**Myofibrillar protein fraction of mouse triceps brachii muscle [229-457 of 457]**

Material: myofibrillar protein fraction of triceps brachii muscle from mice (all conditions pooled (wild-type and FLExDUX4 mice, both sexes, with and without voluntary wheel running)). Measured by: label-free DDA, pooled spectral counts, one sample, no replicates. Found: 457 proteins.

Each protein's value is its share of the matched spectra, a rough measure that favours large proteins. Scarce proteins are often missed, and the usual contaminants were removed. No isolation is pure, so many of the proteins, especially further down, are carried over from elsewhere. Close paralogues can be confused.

Samm50 – Sorting and assembly machinery component 50 homolog  0.086%, annotated in: mitochondrion and cytoplasm
Vdac2 – Non-selective voltage-gated ion channel VDAC2  0.086%, annotated in: mitochondrion and membrane
Ndufc2 – NADH dehydrogenase [ubiquinone] 1 subunit C2  0.074%, annotated in: mitochondrion
Trdn – Triadin  0.074%, annotated in: sarcoplasmic reticulum membrane
Vdac3 – Non-selective voltage-gated ion channel VDAC3  0.074%, annotated in: mitochondrion and membrane
Prdx5 – Peroxiredoxin-5, mitochondrial  0.074%, annotated in: mitochondrion and cytoplasm
Ndufs8 – NADH dehydrogenase [ubiquinone] iron-sulfur protein 8, mitochondrial  0.074%, annotated in: mitochondrion
Atp5pf – ATP synthase peripheral stalk subunit F6, mitochondrial  0.074%, annotated in: mitochondrion
Cox4i1 – Cytochrome c oxidase subunit 4 isoform 1, mitochondrial  0.074%, annotated in: mitochondrion
Jsrp1 – Junctional sarcoplasmic reticulum protein 1  0.074%, annotated in: sarcoplasmic reticulum membrane and endoplasmic reticulum
Myl12b – Myosin regulatory light chain 12B  0.074%
Tcap – Telethonin  0.074%, annotated in: cytoplasm and myofibril
Uba1 – Ubiquitin-like modifier-activating enzyme 1  0.074%, annotated in: cytoplasm and mitochondrion
Speg – Striated muscle-specific serine/threonine-protein kinase  0.074%, annotated in: nucleus
Cct8 – T-complex protein 1 subunit theta  0.074%, annotated in: cytoplasm and cytoskeleton
Cryab – Alpha-crystallin B chain  0.074%, annotated in: cytoplasm and cytosol
Phb – Prohibitin  0.074%
Mccc1 – Methylcrotonoyl-CoA carboxylase subunit alpha, mitochondrial  0.074%, annotated in: mitochondrion
Lmnb2 – Lamin-B2  0.074%, annotated in: nucleus
Eif5a – Eukaryotic translation initiation factor 5A-1  0.074%, annotated in: cytoplasm and nucleus
Eci1 – Enoyl-CoA delta isomerase 1, mitochondrial  0.074%, annotated in: mitochondrion
Cox6b1 – Cytochrome c oxidase subunit 6B1  0.074%, annotated in: mitochondrion
Atp5po – ATP synthase peripheral stalk subunit OSCP, mitochondrial  0.074%, annotated in: mitochondrion
Prdx2 – Peroxiredoxin-2  0.074%, annotated in: cytoplasm
Ankrd2 – Ankyrin repeat domain-containing protein 2  0.074%, annotated in: cytoplasm and myofibril
Hspe1 – 10 kDa heat shock protein, mitochondrial  0.074%, annotated in: mitochondrion
Dync1h1 – Cytoplasmic dynein 1 heavy chain 1  0.074%, annotated in: cytoplasm and cytoskeleton
Gatd3 – Glutamine amidotransferase-like class 1 domain-containing protein 3, mitochondrial  0.074%, annotated in: mitochondrion
Chchd3 – MICOS complex subunit Mic19  0.074%, annotated in: mitochondrion and cytoplasm
Nid2 – Nidogen-2  0.074%, annotated in: secreted and extracellular space
Ppia – Peptidyl-prolyl cis-trans isomerase A  0.074%, annotated in: cytoplasm and secreted
Fabp4 – Fatty acid-binding protein, adipocyte  0.074%, annotated in: cytoplasm and nucleus
Rpsa – Small ribosomal subunit protein uS2  0.062%, annotated in: cell membrane and cytoplasm
Hspb2 – Heat shock protein beta-2  0.062%, annotated in: cytoplasm and nucleus
Acadm – Medium-chain specific acyl-CoA dehydrogenase, mitochondrial  0.062%, annotated in: mitochondrion
Klhl40 – Kelch-like protein 40  0.062%, annotated in: cytoplasm and myofibril
Lrpprc – Leucine-rich PPR motif-containing protein, mitochondrial  0.062%, annotated in: mitochondrion and nucleus
Mpz – Myelin protein P0  0.062%, annotated in: cell membrane
Opa1 – Dynamin-like GTPase OPA1, mitochondrial  0.062%, annotated in: mitochondrion
Uqcrh – Cytochrome b-c1 complex subunit 6, mitochondrial  0.062%, annotated in: mitochondrion
Sh3bgr – SH3 domain-binding glutamic acid-rich protein  0.062%
Snta1 – Alpha-1-syntrophin  0.062%, annotated in: cell membrane and sarcolemma
Tagln2 – Transgelin-2  0.062%
Uqcrb – Cytochrome b-c1 complex subunit 7  0.062%, annotated in: mitochondrion
Actn4 – Alpha-actinin-4  0.062%, annotated in: nucleus and cytoplasm
Timm13 – Mitochondrial import inner membrane translocase subunit Tim13  0.062%, annotated in: mitochondrion
Rps8 – Small ribosomal subunit protein eS8  0.062%, annotated in: cytoplasm and membrane
Rplp2 – Large ribosomal subunit protein P2  0.062%
Nol3 – Nucleolar protein 3  0.062%, annotated in: cytoplasm and mitochondrion
Hhatl – Protein-cysteine N-palmitoyltransferase HHAT-like protein  0.062%, annotated in: endoplasmic reticulum
Hspb7 – Heat shock protein beta-7  0.062%, annotated in: cytoplasm and nucleus
Ybx3 – Y-box-binding protein 3  0.062%, annotated in: cytoplasm and nucleus
Gstm1 – Glutathione S-transferase Mu 1  0.062%, annotated in: cytoplasm
Fn1 – Fibronectin  0.062%, annotated in: secreted and extracellular space
Pcmt1 – Protein-L-isoaspartate(D-aspartate) O-methyltransferase  0.062%, annotated in: cytoplasm and cytosol
Pdlim1 – PDZ and LIM domain protein 1  0.062%, annotated in: cytoplasm and cytoskeleton
Nsfl1c – NSFL1 cofactor p47  0.062%, annotated in: nucleus and Golgi
Myoz2 – Myozenin-2  0.062%, annotated in: cytoplasm and myofibril
Hk2 – Hexokinase-2  0.062%, annotated in: mitochondrion and cytoplasm
Gpd2 – Glycerol-3-phosphate dehydrogenase, mitochondrial  0.062%, annotated in: mitochondrion
Fhl1 – Four and a half LIM domains protein 1  0.062%, annotated in: cytoplasm and nucleus
Gyg1 – Glycogenin-1  0.062%, annotated in: cytoplasm and nucleus
Ivd – Isovaleryl-CoA dehydrogenase, mitochondrial  0.062%, annotated in: mitochondrion
Eef1d – Elongation factor 1-delta  0.062%, annotated in: nucleus
Cacnb1 – Voltage-dependent L-type calcium channel subunit beta-1  0.062%, annotated in: cell membrane and sarcolemma
Dctn2 – Dynactin subunit 2  0.062%, annotated in: cytoplasm and cytoskeleton
Coq9 – Ubiquinone biosynthesis protein COQ9, mitochondrial  0.062%, annotated in: mitochondrion
Cox5b – Cytochrome c oxidase subunit 5B, mitochondrial  0.062%, annotated in: mitochondrion
Crat – Carnitine O-acetyltransferase  0.062%, annotated in: endoplasmic reticulum and peroxisome
Atp5me – ATP synthase F(0) complex subunit e, mitochondrial  0.062%, annotated in: mitochondrion
Aldh2 – Aldehyde dehydrogenase, mitochondrial  0.062%, annotated in: mitochondrion
Cand2 – Cullin-associated NEDD8-dissociated protein 2  0.062%, annotated in: nucleus
Ahsg – Alpha-2-HS-glycoprotein  0.049%, annotated in: secreted
Fabp3 – Fatty acid-binding protein, heart  0.049%, annotated in: cytoplasm
Eif3j1 – Eukaryotic translation initiation factor 3 subunit J-A  0.049%, annotated in: cytoplasm
Calu – Calumenin  0.049%, annotated in: endoplasmic reticulum and Golgi
Cfl2 – Cofilin-2  0.049%, annotated in: nucleus and cytoplasm
Col4a2 – Collagen alpha-2(IV) chain  0.049%, annotated in: secreted and extracellular space
Arhgdia – Rho GDP-dissociation inhibitor 1  0.049%, annotated in: cytoplasm
Gdi2 – Rab GDP dissociation inhibitor beta  0.049%, annotated in: cytoplasm and membrane
Mpc2 – Mitochondrial pyruvate carrier 2  0.049%, annotated in: mitochondrion
Lmcd1 – LIM and cysteine-rich domains protein 1  0.049%, annotated in: cytoplasm and nucleus
Rps21 – Small ribosomal subunit protein eS21  0.049%, annotated in: cytoplasm and cytosol
Ndufb5 – NADH dehydrogenase [ubiquinone] 1 beta subcomplex subunit 5, mitochondrial  0.049%, annotated in: mitochondrion
Ndufb9 – NADH dehydrogenase [ubiquinone] 1 beta subcomplex subunit 9  0.049%, annotated in: mitochondrion
Ndufs6 – NADH dehydrogenase [ubiquinone] iron-sulfur protein 6, mitochondrial  0.049%, annotated in: mitochondrion
Rpl27a – Large ribosomal subunit protein uL15  0.049%, annotated in: cytoplasm
Smtnl2 – Smoothelin-like protein 2  0.049%
Stip1 – Stress-induced-phosphoprotein 1  0.049%, annotated in: cytoplasm and nucleus
Tubb5 – Tubulin beta-5 chain  0.049%, annotated in: cytoplasm and cytoskeleton
Cct6a – T-complex protein 1 subunit zeta  0.049%, annotated in: cytoplasm
Vapa – Vesicle-associated membrane protein-associated protein A  0.049%, annotated in: endoplasmic reticulum and cell membrane
Vcl – Vinculin  0.049%, annotated in: cell membrane and cell junction
Banf1 – Barrier-to-autointegration factor  0.049%, annotated in: nucleus and chromosome
Eef1a1 – Elongation factor 1-alpha 1  0.049%, annotated in: cytoplasm and nucleus
Rps18 – Small ribosomal subunit protein uS13  0.049%, annotated in: cytoplasm
Dpt – Dermatopontin  0.049%, annotated in: secreted and extracellular space
Tgm2 – Protein-glutamine gamma-glutamyltransferase 2  0.049%, annotated in: cytoplasm and cytosol
Me1 – NADP-dependent malic enzyme  0.049%, annotated in: cytoplasm
Ppp2r1a – Serine/threonine-protein phosphatase 2A 65 kDa regulatory subunit A alpha isoform  0.049%, annotated in: cytoplasm and nucleus
Anxa11 – Annexin A11  0.049%, annotated in: cytoplasm and melanosome
Cacna1s – Voltage-dependent L-type calcium channel subunit alpha-1S  0.049%, annotated in: cell membrane and sarcolemma
Calr – Calreticulin  0.049%, annotated in: endoplasmic reticulum and cytoplasm
Cct3 – T-complex protein 1 subunit gamma  0.049%, annotated in: cytoplasm
Col15a1 – Collagen alpha-1(XV) chain  0.049%, annotated in: secreted and extracellular space
Ech1 – Delta(3,5)-Delta(2,4)-dienoyl-CoA isomerase, mitochondrial  0.049%, annotated in: mitochondrion and peroxisome
Ces1d – Carboxylesterase 1D  0.049%, annotated in: endoplasmic reticulum and cytoplasm
Fxr1 – RNA-binding protein FXR1  0.049%, annotated in: cytoplasm and cytoplasmic ribonucleoprotein granule
Hpx – Hemopexin  0.049%, annotated in: secreted
Hint1 – Adenosine 5'-monophosphoramidase HINT1  0.049%, annotated in: cytoplasm and nucleus
Prkar2a – cAMP-dependent protein kinase type II-alpha regulatory subunit  0.049%, annotated in: cytoplasm and cell membrane
Prkaca – cAMP-dependent protein kinase catalytic subunit alpha  0.049%, annotated in: cytoplasm and cell membrane
Phkb – Phosphorylase b kinase regulatory subunit beta  0.049%, annotated in: cell membrane
Cltc – Clathrin heavy chain 1  0.049%, annotated in: cytoplasmic vesicle membrane and membrane
Myl6 – Myosin light polypeptide 6  0.049%
Rdx – Radixin  0.049%, annotated in: cell membrane and cytoplasm
Pdia6 – Protein disulfide-isomerase A6  0.049%, annotated in: endoplasmic reticulum and cell membrane
Oxct1 – Succinyl-CoA:3-ketoacid coenzyme A transferase 1, mitochondrial  0.049%, annotated in: mitochondrion
Sptb – Spectrin beta chain, erythrocytic  0.049%, annotated in: cytoplasm and cytoskeleton
Yars1 – Tyrosine--tRNA ligase, cytoplasmic  0.049%, annotated in: cytoplasm and nucleus
Hnrnpa2b1 – Heterogeneous nuclear ribonucleoproteins A2/B1  0.049%, annotated in: nucleus and nucleoplasm
Sptbn1 – Spectrin beta chain, non-erythrocytic 1  0.049%, annotated in: cytoplasm and cytoskeleton
Pc – Pyruvate carboxylase, mitochondrial  0.049%, annotated in: mitochondrion
Adsl – Adenylosuccinate lyase  0.049%
Prdx6 – Peroxiredoxin-6  0.049%, annotated in: cytoplasm and lysosome
Plin4 – Perilipin-4  0.049%, annotated in: cell membrane and cytoplasm
Bgn – Biglycan  0.049%, annotated in: secreted and extracellular space
Rps27a – Ubiquitin-ribosomal protein eS31 fusion protein  0.049%, annotated in: cytoplasm and nucleus
Ywhaz – 14-3-3 protein zeta/delta  0.037%, annotated in: cytoplasm and melanosome
Eprs1 – Bifunctional glutamate/proline--tRNA ligase  0.037%, annotated in: cytoplasm and cytosol
Vapb – Vesicle-associated membrane protein-associated protein B  0.037%, annotated in: endoplasmic reticulum
Ube2n – Ubiquitin-conjugating enzyme E2 N  0.037%, annotated in: nucleus and cytoplasm
Ttr – Transthyretin  0.037%, annotated in: secreted
Tnnt1 – Troponin T, slow skeletal muscle  0.037%
Tuba1a – Tubulin alpha-1A chain  0.037%, annotated in: cytoplasm and cytoskeleton
Sypl2 – Synaptophysin-like protein 2  0.037%, annotated in: membrane
Stac3 – SH3 and cysteine-rich domain-containing protein 3  0.037%, annotated in: cytoplasm and cell membrane
Dars1 – Aspartate--tRNA ligase, cytoplasmic  0.037%, annotated in: cytoplasm
Svil – Supervillin  0.037%, annotated in: cell membrane and cytoplasm
Suclg2 – Succinate--CoA ligase [GDP-forming] subunit beta, mitochondrial  0.037%, annotated in: mitochondrion
Rtn4 – Reticulon-4  0.037%, annotated in: endoplasmic reticulum and cell membrane
Rps3 – Small ribosomal subunit protein uS3  0.037%, annotated in: cytoplasm and nucleus
Rpn1 – Dolichyl-diphosphooligosaccharide--protein glycosyltransferase subunit 1  0.037%, annotated in: endoplasmic reticulum
Rplp0 – Large ribosomal subunit protein uL10  0.037%, annotated in: nucleus and cytoplasm
Rpl7 – Large ribosomal subunit protein uL30  0.037%, annotated in: cytoplasm
Rpl7a – Large ribosomal subunit protein eL8  0.037%, annotated in: cytoplasm
Rpl18 – Large ribosomal subunit protein eL18  0.037%, annotated in: cytoplasm and cytosol
Acad10 – Acyl-CoA dehydrogenase family member 10  0.037%
Hibadh – 3-hydroxyisobutyrate dehydrogenase, mitochondrial  0.037%, annotated in: mitochondrion
Ndufa5 – NADH dehydrogenase [ubiquinone] 1 alpha subcomplex subunit 5  0.037%, annotated in: mitochondrion
Atp5f1d – ATP synthase F(1) complex subunit delta, mitochondrial  0.037%, annotated in: mitochondrion
Atp5mf – ATP synthase F(0) complex subunit f, mitochondrial  0.037%, annotated in: mitochondrion
Taco1 – Translational activator of cytochrome c oxidase 1  0.037%, annotated in: mitochondrion
Spr – Sepiapterin reductase  0.037%, annotated in: cytoplasm
Rps12 – Small ribosomal subunit protein eS12  0.037%, annotated in: nucleus and nucleolus
Rpl8 – Large ribosomal subunit protein uL2  0.037%, annotated in: cytoplasm
Rpl6 – Large ribosomal subunit protein eL6  0.037%, annotated in: cytoplasm and cytosol
Rpl24 – Large ribosomal subunit protein eL24  0.037%, annotated in: cytoplasm
Pzp – Pregnancy zone protein  0.037%, annotated in: secreted
Ppp1r3a – Protein phosphatase 1 regulatory subunit 3A  0.037%, annotated in: membrane
Ppm1b – Protein phosphatase 1B  0.037%, annotated in: cytoplasm and cytosol
Pdk4 – [Pyruvate dehydrogenase (acetyl-transferring)] kinase isozyme 4, mitochondrial  0.037%, annotated in: mitochondrion
Pdk2 – [Pyruvate dehydrogenase (acetyl-transferring)] kinase isozyme 2, mitochondrial  0.037%, annotated in: mitochondrion
Endog – Endonuclease G, mitochondrial  0.037%, annotated in: mitochondrion
Psmc3 – 26S proteasome regulatory subunit 6A  0.037%, annotated in: cytoplasm and nucleus
Cyb5r3 – NADH-cytochrome b5 reductase 3  0.037%, annotated in: endoplasmic reticulum and mitochondrion
Mtch2 – Mitochondrial carrier homolog 2  0.037%, annotated in: mitochondrion
Eif4a2 – Eukaryotic initiation factor 4A-II  0.037%
Fkbp1a – Peptidyl-prolyl cis-trans isomerase FKBP1A  0.037%, annotated in: cytoplasm and cytosol
Fam162a – Protein FAM162A  0.037%, annotated in: mitochondrion
Dusp3 – Dual specificity protein phosphatase 3  0.037%, annotated in: nucleus and cytoplasm
Qdpr – Dihydropteridine reductase  0.037%
Cisd1 – CDGSH iron-sulfur domain-containing protein 1  0.037%, annotated in: mitochondrion
Cilp2 – Cartilage intermediate layer protein 2  0.037%, annotated in: secreted and extracellular space
Cap2 – Adenylyl cyclase-associated protein 2  0.037%, annotated in: cell membrane
Rpl13 – Large ribosomal subunit protein eL13  0.037%, annotated in: cytoplasm
Ndufa4 – Cytochrome c oxidase subunit NDUFA4  0.037%, annotated in: mitochondrion
Prr33 – Proline-rich protein 33  0.037%
Phpt1 – 14 kDa phosphohistidine phosphatase  0.037%, annotated in: cytoplasm
Macroh2a1 – Core histone macro-H2A.1  0.037%, annotated in: nucleus and chromosome
H2az2 – Histone H2A.V  0.037%, annotated in: nucleus and chromosome
H1-0 – Histone H1.0  0.037%, annotated in: nucleus and chromosome
P01864 – Ig gamma-2A chain C region secreted form  0.037%, annotated in: secreted
Fkbp3 – Peptidyl-prolyl cis-trans isomerase FKBP3  0.037%, annotated in: nucleus
Fga – Fibrinogen alpha chain  0.037%, annotated in: secreted
Fhl3 – Four and a half LIM domains protein 3  0.037%, annotated in: nucleus and cytoplasm
Dusp23 – Dual specificity protein phosphatase 23  0.037%, annotated in: cytoplasm and cytosol
Dhdh – Trans-1,2-dihydrobenzene-1,2-diol dehydrogenase  0.037%
Decr1 – 2,4-dienoyl-CoA reductase [(3E)-enoyl-CoA-producing], mitochondrial  0.037%, annotated in: mitochondrion
Dag1 – Dystroglycan 1  0.037%, annotated in: secreted and extracellular space
Cpt2 – Carnitine O-palmitoyltransferase 2, mitochondrial  0.037%, annotated in: mitochondrion
Cox6c – Cytochrome c oxidase subunit 6C  0.037%, annotated in: mitochondrion
Cbr1 – Carbonyl reductase [NADPH] 1  0.037%, annotated in: cytoplasm
Casq2 – Calsequestrin-2  0.037%, annotated in: sarcoplasmic reticulum lumen
Cdh13 – Cadherin-13  0.037%, annotated in: cell membrane and cytoplasm
Bdh1 – D-beta-hydroxybutyrate dehydrogenase, mitochondrial  0.037%, annotated in: mitochondrion
Bsg – Basigin  0.037%, annotated in: cell membrane and photoreceptor inner segment
Atp2a2 – Sarcoplasmic/endoplasmic reticulum calcium ATPase 2  0.037%, annotated in: endoplasmic reticulum and sarcoplasmic reticulum membrane
Apoa4 – Apolipoprotein A-IV  0.037%, annotated in: secreted
Anxa5 – Annexin A5  0.037%
Lrpap1 – Alpha-2-macroglobulin receptor-associated protein  0.037%, annotated in: rough endoplasmic reticulum lumen and endoplasmic reticulum
Aifm1 – Apoptosis-inducing factor 1, mitochondrial  0.037%, annotated in: mitochondrion and cytoplasm
Hadh – Hydroxyacyl-coenzyme A dehydrogenase, mitochondrial  0.037%, annotated in: mitochondrion and nucleus
Hmgb1 – High mobility group protein B1  0.037%, annotated in: nucleus and cytoplasm
Hnrnph1 – Heterogeneous nuclear ribonucleoprotein H  0.037%, annotated in: nucleus and nucleoplasm
Ndufa2 – NADH dehydrogenase [ubiquinone] 1 alpha subcomplex subunit 2  0.037%, annotated in: mitochondrion
Phb2 – Prohibitin-2  0.037%, annotated in: mitochondrion and cytoplasm
Pdpr – Pyruvate dehydrogenase phosphatase regulatory subunit, mitochondrial  0.037%, annotated in: mitochondrion
Otub1 – Ubiquitin thioesterase OTUB1  0.037%, annotated in: cytoplasm
Nrap – Nebulin-related-anchoring protein  0.037%
Npm1 – Nucleophosmin  0.037%, annotated in: nucleus and nucleolus
Nefh – Neurofilament heavy polypeptide  0.037%, annotated in: cytoplasm and cytoskeleton
Nexn – Nexilin  0.037%, annotated in: cytoplasm and cytoskeleton
Ndufv1 – NADH dehydrogenase [ubiquinone] flavoprotein 1, mitochondrial  0.037%, annotated in: mitochondrion
Ndufs5 – NADH dehydrogenase [ubiquinone] iron-sulfur protein 5  0.037%, annotated in: mitochondrion
Ndufb8 – NADH dehydrogenase [ubiquinone] 1 beta subcomplex subunit 8, mitochondrial  0.037%, annotated in: mitochondrion
Myl6b – Myosin light chain 6B  0.037%
P06330 – Ig heavy chain V region AC38 205.12  0.037%
Myl4 – Myosin light chain 4  0.037%
Ogn – Mimecan  0.037%, annotated in: secreted and extracellular space
Mif – Macrophage migration inhibitory factor  0.037%, annotated in: secreted and cytoplasm
Slc25a20 – Mitochondrial carnitine/acylcarnitine carrier protein  0.037%, annotated in: mitochondrion
Tmpo – Lamina-associated polypeptide 2, isoforms alpha/zeta  0.037%, annotated in: nucleus and chromosome
Kng1 – Kininogen-1  0.037%, annotated in: secreted and extracellular space
Camk2a – Calcium/calmodulin-dependent protein kinase type II subunit alpha  0.037%, annotated in: cytoplasm and synapse
Jph1 – Junctophilin-1  0.037%, annotated in: cell membrane and endoplasmic reticulum
Ighg2b – Immunoglobulin heavy constant gamma 2B  0.037%, annotated in: cell membrane and secreted
Idh1 – Isocitrate dehydrogenase [NADP] cytoplasmic  0.037%, annotated in: cytoplasm and cytosol
Usp14 – Ubiquitin carboxyl-terminal hydrolase 14  0.037%, annotated in: cytoplasm and cell membrane